# Homovanillic acid sulfate

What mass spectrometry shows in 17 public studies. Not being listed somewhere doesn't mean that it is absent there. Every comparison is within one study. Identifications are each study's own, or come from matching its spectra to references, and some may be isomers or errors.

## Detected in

  urine (Homo sapiens); 4 studies
  blood serum (Mus musculus); 3 studies
  blood plasma (Mus musculus); 3 studies
  liver (Homo sapiens); 1 study
  jejunum lumen (Homo sapiens); 1 study
  intestinal lumen (Homo sapiens); 1 study
  stool (Homo sapiens); 1 study
  feces (Homo sapiens); 1 study
  blood plasma (Homo sapiens); 1 study
  cecal contents (Mus musculus with Bacteroides thetaiotaomicron with Collinsella aerofaciens with Eubacterium rectale with Parabacteroides distasonis with Edwardsiella tarda); 1 study
  cecal contents (Mus musculus with Bacteroides thetaiotaomicron); 1 study
  cecal contents (Mus musculus with Clostridium sporogenes); 1 study
  cecal contents (Mus musculus with Anaerostipes sp.); 1 study
  cecal contents (Mus musculus with Citrobacter portucalensis); 1 study
  feces (Mus musculus with Bacteroides thetaiotaomicron with Collinsella aerofaciens with Eubacterium rectale with Parabacteroides distasonis with Edwardsiella tarda); 1 study
  feces (Mus musculus with Bacteroides thetaiotaomicron with Collinsella aerofaciens with Eubacterium rectale with Parabacteroides distasonis with Edwardsiella tarda with Clostridium sporogenes); 1 study
  feces (Mus musculus with Bacteroides thetaiotaomicron); 1 study
  feces (Mus musculus with Clostridium sporogenes); 1 study
  feces (Mus musculus with Anaerostipes sp.); 1 study
  feces (Mus musculus with Citrobacter portucalensis); 1 study
  blood serum (Mus musculus with Citrobacter portucalensis); 1 study
  urine (Mus musculus); 1 study
  urine (Mus musculus with Bacteroides thetaiotaomicron with Collinsella aerofaciens with Eubacterium rectale with Parabacteroides distasonis with Edwardsiella tarda); 1 study
  urine (Mus musculus with Bacteroides thetaiotaomicron); 1 study
  urine (Mus musculus with Anaerostipes sp.); 1 study
  urine (Mus musculus with Citrobacter portucalensis); 1 study
  blood plasma (Mus musculus with Plasmodium chabaudi); 1 study
  cecal contents (Mus musculus); 1 study
  cecal contents (Mus musculus with Eggerthella lenta); 1 study
  large intestine contents (Mus musculus); 1 study
  large intestine contents (Mus musculus with Eggerthella lenta); 1 study
  small intestine contents (Mus musculus); 1 study
  small intestine contents (Mus musculus with Eggerthella lenta); 1 study

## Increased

  Citrobacter portucalensis mono-colonization vs germ-free, in feces of adult male Swiss Webster mice: 2.1× (n=8)

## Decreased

  Clostridium sporogenes mono-colonization vs germ-free, in cecal contents of adult male Swiss Webster mice: 3.8× (n=4)
  Clostridium sporogenes mono-colonization vs germ-free, in feces of adult male Swiss Webster mice: 6.2× (n=4)
  six-member bacterial community vs germ-free, in urine of adult male Swiss Webster mice: 3.5× (n=3)
  Clostridium sporogenes mono-colonization vs germ-free, in urine of adult male Swiss Webster mice: 35× (n=3)
  cholelithiasis with Liver Qi Stagnation syndrome vs healthy, in urine of adults with cholelithiasis vs urine of adults: 2× (n=30)